## Dlg3 (Disks large homolog 3), Mus musculus [P70175]

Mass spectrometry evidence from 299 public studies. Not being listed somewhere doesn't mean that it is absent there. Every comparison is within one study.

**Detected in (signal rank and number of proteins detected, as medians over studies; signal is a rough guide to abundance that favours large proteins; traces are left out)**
• dentate gyrus; #410 of 3800 (2 studies, 260 to 570)
• hippocampal graft (Homo sapiens with Mus musculus); #620 of 7600 (1 study)
• prefrontal cortex; #580 of 5600 (4 studies, 320 to 1000)
• mixed forebrain culture; #490 of 3300 (1 study)
• frontal cortex; #650 of 5400 (2 studies, 540 to 760)
• cerebral cortex; #640 of 4500 (15 studies, middle half 530 to 980)
• hippocampus; #640 of 4100 (46 studies, middle half 490 to 770)
• olfactory bulb; #640 of 3600 (3 studies, 620 to 740)
• striatum; #780 of 4900 (10 studies, middle half 720 to 1000)
• thalamus; #800 of 5200 (2 studies, 570 to 1000)
• brain; #810 of 4400 (43 studies, middle half 560 to 1200)
• small intestine epithelium; #960 of 4900 (1 study)
• corpus callosum; #1000 of 5100 (2 studies, 690 to 1400)
• forebrain excitatory neurons; #990 of 4700 (1 study)
• medial prefrontal cortex; #760 of 2400 (1 study)
• cortex; #920 of 3400 (4 studies, 760 to 3500)
• cortico-hippocampal neurons; #1000 of 3800 (1 study)
• primary neurons; #1700 of 9200 (1 study)
• cultured hippocampal neurons; #1200 of 4400 (1 study)
• nucleus accumbens; #780 of 1900 (3 studies, 720 to 1500)
• motor cortex; #850 of 2100 (1 study)
• hippocampal slice culture; #880 of 1800 (1 study)
• dentate gyrus granule cell layer; #1300 of 3700 (1 study)
• cerebellum; #1600 of 5500 (9 studies, middle half 1200 to 1900)
• hippocampal neurons; #1800 of 7300 (2 studies, 1500 to 2200)
• hypothalamus; #1500 of 5000 (6 studies, 1100 to 2400)
• midbrain; #1600 of 5100 (1 study)
• hepatoma cells; #2100 of 8600 (1 study)
• cortical neurons; #1700 of 5200 (8 studies, middle half 1300 to 2300)
• kidney glomerulus; #2300 of 8800 (1 study)
• cortical neurons (Mus musculus with West Nile virus); #1700 of 4800 (1 study)
• hippocampal CA pyramidal cell layer; #1600 of 3800 (1 study)
• brainstem; #1900 of 5000 (2 studies, 1900 to 2000)
• cortical cultures (Mus musculus with Human alphaherpesvirus 1); #1900 of 4100 (1 study)
• mammary xenograft tumor (Homo sapiens with Mus musculus); #2700 of 8100 (1 study)
• cortical cultures; #2000 of 4200 (1 study)
• lung fibroblasts; #2600 of 7100 (1 study)
• intestinal crypts; #2000 of 4100 (1 study)
• NCU10K cells; #1900 of 3600 (1 study)
• retina; #2200 of 4800 (7 studies, 1800 to 4100)
• mesangial cells; #1900 of 3500 (1 study)
• lung tumor; #2400 of 5500 (1 study)
• RAW264.7 cells; #1700 of 2800 (1 study)
• retinal progenitor cells; #2300 of 4700 (1 study)
• forebrain; #2300 of 4700 (2 studies, 620 to 3900)
• embryo head; #2900 of 7400 (1 study)
• glomeruli; #3400 of 9700 (1 study)
• ventral tegmental area; #1900 of 3200 (1 study)
• podocytes; #2700 of 5500 (2 studies, 1800 to 3500)
• intestine; #3200 of 7600 (3 studies, 2400 to 3800)
• sciatic nerve; #3100 of 7000 (3 studies, 1900 to 4400)
• tenocytes; #2900 of 6200 (1 study)
• spinal cord; #2100 of 3400 (4 studies, 130 to 2600)
• T cells; #2900 of 6100 (1 study)
• glomerulus; #3200 of 7400 (2 studies, 1800 to 4700)
• ileum; #3000 of 6100 (1 study)
• pancreatic epithelial cells; #2800 of 5400 (1 study)
• distal colon; #3000 of 6000 (1 study)
• embryonic cerebral cortex; #3000 of 6200 (2 studies, 3000 to 3100)
• neural retina; #3100 of 6200 (2 studies, 3000 to 3200)
• colon; #3700 of 8200 (4 studies, 2200 to 5000)
• small intestine; #3200 of 6000 (2 studies, 3100 to 3300)
• colon epithelial cells; #3500 of 7300 (2 studies, 3400 to 3700)
• blastocyst; #3000 of 5100 (2 studies, 2400 to 3500)
• anterior presomitic mesoderm; #3600 of 7500 (1 study)
• nucleus pulposus; #2700 of 4300 (1 study)
• pericytes; #3000 of 5000 (1 study)
• proximal colon; #3300 of 5900 (1 study)
• somites; #3700 of 7500 (1 study)
• liver; #3500 of 6400 (17 studies, middle half 2500 to 4500)
• posterior presomitic mesoderm; #3700 of 7400 (1 study)
• naive CD4+ T cells; #3000 of 4500 (1 study)
• brain endothelial cells; #3300 of 5500 (3 studies, 2400 to 3600)
• LM3 cells; #3400 of 5800 (1 study)
• kidney; #3800 of 6800 (5 studies, 2700 to 4300)
• intestinal epithelial cells; #3900 of 7300 (1 study)
• CGR8 cells; #3600 of 6000 (1 study)
• stomach; #4100 of 8000 (2 studies, 3200 to 5100)
• lung adenocarcinoma cells; #3500 of 5500 (1 study)
• microglia; #3800 of 6400 (2 studies, 2200 to 5400)
• lung; #3900 of 6500 (8 studies, middle half 3300 to 4400)
• NIH-3T3 cells; #3800 of 5700 (1 study)
• pancreatic cancer cells; #4200 of 7100 (1 study)
• thoracic aorta; #4500 of 7900 (1 study)
• embryonic stem cells; #4200 of 7000 (6 studies, 3200 to 4800)
• spleen; #4900 of 8800 (2 studies, 4800 to 5000)
• gonadal white adipocytes; #4600 of 7600 (1 study)
• pluripotent stem cells; #4400 of 7000 (1 study)
• thymus; #4700 of 7900 (2 studies, 4200 to 5200)
• embryonic fibroblasts; #4400 of 6900 (8 studies, middle half 3700 to 4600)
• neuroblastoma tumor; #4800 of 8200 (2 studies, 3400 to 6200)
• kidney tubules; #4400 of 6600 (1 study)
• large intestine; #4600 of 7300 (1 study)
• CD8+ T cells; #4800 of 7700 (3 studies, 3700 to 4900)
• pancreatic islets; #5200 of 8500 (2 studies, 5100 to 5200)
• spinal cord macrophages; #5100 of 8400 (1 study)
• ovary; #5000 of 7900 (1 study)
• Th2 cells; #4900 of 7200 (1 study)

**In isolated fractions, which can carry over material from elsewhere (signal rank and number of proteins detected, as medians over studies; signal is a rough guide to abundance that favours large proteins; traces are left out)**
• brain, membranes; #330 of 3900 (3 studies, 310 to 1000)
• cerebral cortex, synaptoneurosomes; #400 of 5500 (2 studies, 320 to 480)
• hippocampus, FACS-sorted mossy fiber synaptosomes; #270 of 2400 (1 study)
• brain, synaptoneurosomes; #450 of 4300 (1 study)
• cerebral cortex, synaptosomes; #610 of 6400 (2 studies, 280 to 950)
• cerebral cortex, synaptic fraction; #340 of 1700 (1 study)
• hippocampus, synaptic membranes; #510 of 2900 (1 study)
• striatum synaptosomes, synaptosomes; #500 of 2500 (1 study)
• hippocampus, synaptosomes; #700 of 4800 (5 studies, 240 to 740)
• brain, synaptosomes; #430 of 1800 (1 study)
• prefrontal cortex, synaptic membranes; #620 of 3100 (1 study)
• brain, synaptic vesicles; #670 of 3100 (1 study)
• frontal cortex, synaptosomes; #650 of 2800 (1 study)
• hippocampus, P2 membrane fraction; #700 of 2900 (1 study)
• brain, mitochondria; #720 of 3100 (1 study)
• striatum, synaptosomes; #1200 of 7800 (1 study)
• striatum, synaptic membranes; #660 of 2400 (1 study)
• synaptosomes; #760 of 3000 (1 study)
• cerebral cortex, cytosol; #1300 of 8200 (1 study)
• cortical neuron neurites, neurites; #980 of 4500 (1 study)
• cortical neuron soma, soma; #1100 of 5800 (1 study)
• hippocampus, cytosol; #1300 of 7800 (1 study)

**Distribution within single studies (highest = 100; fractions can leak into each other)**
• brain 100, liver 20, kidney 18
• hippocampus 100, cerebral cortex 93, cerebellum 37
• brain 100, liver 29, kidney 24
• brain 100, small intestine 37, large intestine 25, kidney 21, down to spleen 13
• paw skin 100, sciatic nerve 87, dorsal spinal cord 74, dorsal root ganglion 12
• fractions of neural stem cells: nucleus 100, whole 55, cytosol 46
• hippocampus 100, frontal cortex 85, olfactory bulb 69, striatum 61, down to cerebellum 32
• fractions of 4T1 cells: small extracellular vesicles 100, motile vesicles 68, blebbisomes 39, large extracellular vesicles 33, down to 2800 g pellet 20

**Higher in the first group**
• splenic CD23+ B cells from mice, purified and stimulated in vitro; TLR9 ligand added vs none, in wild-type B cells stimulated with anti-IgM and anti-CD40: 1.4-fold (n=4)
• splenic CD23+ B cells from mice, purified and stimulated in vitro; TLR9 ligand added vs none, in Rock1 knockout B cells stimulated with anti-IgM and anti-CD40: 1.4-fold (n=4)
• blastocysts from C57BL/6J female x PWK/PhJ male mice, cultured in vitro from 8-cell embryos vs full-grown oocytes of C57BL/6J female mice; blastocyst vs full-grown oocyte: quantified only in Blastocyst (n=2)
• brain of C57BL/6J mice; 4 weeks vs 1 week of age: 1.6-fold (n=9)
• epiblast-like cells differentiated for 48 h from mouse J1 embryonic stem cells vs naive mouse J1 embryonic stem cells cultured in 2i/LIF; epiblast-like cells (48 h differentiation) vs naive embryonic stem cells, both wild type: 1.7-fold (n=3)
• mouse embryonic stem cell-derived gastruloids; 48 h vs 0 h: quantified only in 48 h (n=3)
• mouse embryonic stem cell-derived gastruloids; 120 h vs 0 h: quantified only in 120 h (n=3)
• kidney of adult male C57Bl6 mice; 30% caloric restriction vs ad libitum feeding, both with vehicle: quantified only in restriction + vehicle (n=5)
• kidney of C57BL/6J mice; 4 weeks vs 1 week of age: 1.6-fold (n=10)
• quiescent primary lung fibroblasts from mice, grown to confluence in culture; 450 mOsm/l medium vs 350 mOsm/l control, both at 37 °C: 1.4-fold (n=2)

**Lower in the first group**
• primary CD4+ T cells from mice transduced with an empty vector; CD3/CD28 activation for 48 h vs non-stimulated, empty vector: 1.8-fold (n=4)
• mouse embryonic fibroblasts and early iPSC colonies during reprogramming with Yamanaka factors; CYLD-deficient vs wild-type, day 4 of reprogramming: 1.8-fold (n=3)
• mouse embryonic fibroblasts and early iPSC colonies during reprogramming with Yamanaka factors; day 3 vs day 0 of reprogramming, wild-type: 3.1-fold (n=3)
• mouse embryonic fibroblasts and early iPSC colonies during reprogramming with Yamanaka factors; day 3 vs day 0 of reprogramming, CYLD-deficient: 3.1-fold (n=3)
• intestinal epithelial cells isolated from the colon of mice; wild-type Citrobacter rodentium infection vs uninfected: 1.3-fold (n=2)
• isolated glomeruli of mice; anti-THSD7A IgG vs control IgG, in wild-type mice: 1.6-fold (n=7)
• Lin-negative leukemia stem cells sorted from spleens of leukemic mice; Slc6a6 (TauT) knockout vs wild type: 1.8-fold (n=5)
• liver of male C57BL/6 mice; CCl4 vs olive oil control: 1.3-fold (n=3)
• liver of mice; high-fat diet vs normal chow diet: 1.7-fold (n=8)
• lung tissue of mice; bleomycin-induced fibrosis at day 28 vs healthy day 0: 1.6-fold (n=4)
• sorted male germ cells from mouse testis; early pachytene vs zygotene spermatocytes: 1.8-fold (n=3)

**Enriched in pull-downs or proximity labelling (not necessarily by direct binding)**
• biotin-labeled proteins enriched from mouse cerebellum after in vivo photo-proximity labeling with GRID2 nanobody Nb381-DBF and labeling reagent 2; light irradiation (100 mA) vs no light: 2.2-fold (n=2)
• streptavidin pull-downs of biotinylated proteins from mouse cortical neurons; PSD95 turboID vs cytosolic turboID: 8.8-fold (n=2)
• streptavidin pull-downs of biotinylated proteins from mouse cortical neurons; PSD95 turboID vs no turboID: 12-fold (n=2)
• streptavidin pull-downs of biotinylated proteins from cultured mouse embryonic cortical neurons; Myc-BirA*-TRIM9 deltaRING pull-down vs Myc-BirA* alone: 3.3-fold (n=2)
• streptavidin pull-downs of biotinylated proteins from cultured mouse embryonic cortical neurons; Myc-BirA*-TRIM67 deltaRING pull-down vs Myc-BirA* alone: 3-fold (n=2)
• BioID streptavidin pull-downs from cultured mouse cortical neurons; PSD95 BioID pull-down vs luciferase BioID control: 2.5-fold (n=3)
• biotin-phenol proximity-labeled streptavidin pull-downs from AAV-infected primary mouse cortical neurons; APEX2-CDK3 proximity labeling vs control AAV: 3.2-fold (n=3)
• biotinylated proteins captured from hippocampal CA1 pyramidal neurons of mice; PSD95 intrabody-TurboID vs control TurboID, wild-type mice, 1 month: 4.7-fold (n=4)
• biotinylated proteins captured from hippocampal CA1 pyramidal neurons of mice; PSD95 intrabody-TurboID vs control TurboID, AppNL-G-F mice, 1 month: 3.5-fold (n=4)
• biotinylated proteins captured from hippocampal CA1 pyramidal neurons of mice; PSD95 intrabody-TurboID vs control TurboID, wild-type mice, 6 months: 3.6-fold (n=4)
• biotinylated proteins captured from hippocampal CA1 pyramidal neurons of mice; PSD95 intrabody-TurboID vs control TurboID, AppNL-G-F mice, 6 months: 4.2-fold (n=4); this study has 4 more such comparisons
• anti-FLAG pull-downs from hippocampus of P150 mice; PSD95-FLAG pull-down vs no-FLAG control: quantified only in P150 hippocampus WT (n=3)
• streptavidin pull-downs from medial forebrain bundle of adult mice with APEX2 expressed in dopaminergic neurons; APEX2 labeling vs APEX2-negative control: 2.3-fold (n=4)
• streptavidin pull-downs from somatosensory cortex of Tlx3-Cre mice (layer 5 IT neurons); PSD-targeted TurboID vs no TurboID: 77-fold (n=2)
• streptavidin pull-downs from somatosensory cortex of Tlx3-Cre mice (layer 5 IT neurons); PSD-targeted TurboID vs cytoplasmic TurboID: 13-fold (n=3)
• streptavidin pull-downs from somatosensory cortex of Sim1-Cre mice (layer 5 PT neurons); PSD-targeted TurboID vs no TurboID: 61-fold (n=2)
• streptavidin pull-downs from somatosensory cortex of Sim1-Cre mice (layer 5 PT neurons); PSD-targeted TurboID vs cytoplasmic TurboID: 10-fold (n=3)

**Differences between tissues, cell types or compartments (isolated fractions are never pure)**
• extracellular vesicles from mouse 4T1 breast cancer cells; MoVes vs large EVs: 1.7-fold higher (n=3)
• Mus musculus; brain capillary fraction vs whole brain lysate: 3.5-fold lower (n=4)
• Mus musculus; isolated brain endothelial cells vs full brain tissue: 5.5-fold lower (n=4)
• Mus musculus synaptic membranes; cerebellum vs hippocampus, males: 4.5-fold lower (n=4)
• Mus musculus; cerebellum vs frontal cortex: 2.7-fold lower (n=8)
• Mus musculus; GFP-positive interneurons vs GFP-negative cells, both from sham mice: 3.4-fold higher (n=6)
• Mus musculus; dorsal spinal cord vs dorsal root ganglia: 5.8-fold higher (n=6)
• Mus musculus; kidney vs brain: 5.6-fold lower (n=2)
• Mus musculus; kidney vs brain: 4.3-fold lower (n=2)
• Mus musculus; liver vs brain: 4.9-fold lower (n=2)
• Mus musculus; liver vs brain: 3.5-fold lower (n=2)
• Mus musculus nuclear extract; lung vs liver, ZT7: 1.6-fold higher (n=3)
• Mus musculus; mesangial cells vs endothelial cells: quantified only in mesangial (n=5)
• mouse neural stem cells; nucleus vs whole cell input: 1.8-fold higher (n=4)
• mouse neural stem cells; nucleus vs cytosol: 2-fold higher (n=4)
• Mus musculus; podocytes vs endothelial cells: quantified only in podocyte (n=5)

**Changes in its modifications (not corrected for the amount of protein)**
• S386 phosphorylation (P70175): cortex of 4-6 week-old mice; TrkC D240A;D242A knock-in vs wild type: 2-fold higher (n=4)
• S386 phosphorylation (P70175): cultured hippocampal neurons from mouse embryos (DIV21); high KCl (56 mM, 5 min) vs low KCl (5.6 mM, 5 min): 1.6-fold lower (n=4)
• S513 phosphorylation (P70175): cultured hippocampal neurons from mouse embryos (DIV21); high KCl (56 mM, 5 min) vs low KCl (5.6 mM, 5 min): 1.4-fold lower (n=4)
• T791 phosphorylation (P70175): mouse NMuMG mammary epithelial cells stably expressing the indicated construct; Fgfr2 lacking exon 18 overexpression vs GFP: quantified only in Fgfr2-dE18 (n=4)
• T791 phosphorylation (P70175): mouse NMuMG mammary epithelial cells stably expressing the indicated construct; Fgfr2 lacking exon 18 vs full-length Fgfr2: quantified only in Fgfr2-dE18 (n=4)
• Y705 phosphorylation (P70175): mouse NMuMG mammary epithelial cells stably expressing the indicated construct; full-length Fgfr2 overexpression vs GFP: quantified only in Fgfr2-FL (n=4)
• Y705 phosphorylation (P70175): mouse NMuMG mammary epithelial cells stably expressing the indicated construct; Fgfr2 lacking exon 18 overexpression vs GFP: quantified only in Fgfr2-dE18 (n=4)
• Y705 phosphotyrosine (P70175): mouse NMuMG mammary epithelial cells stably expressing the indicated construct; Fgfr2 lacking exon 18 vs full-length Fgfr2: 3-fold higher (n=3)
• Y769 phosphotyrosine (P70175): mouse NMuMG mammary epithelial cells stably expressing the indicated construct; Fgfr2 lacking exon 18 vs full-length Fgfr2: quantified only in Fgfr2-dE18 (n=3)
• Y840 phosphotyrosine (P70175): mouse NMuMG mammary epithelial cells stably expressing the indicated construct; Fgfr2 lacking exon 18 vs full-length Fgfr2: 6.5-fold higher (n=3)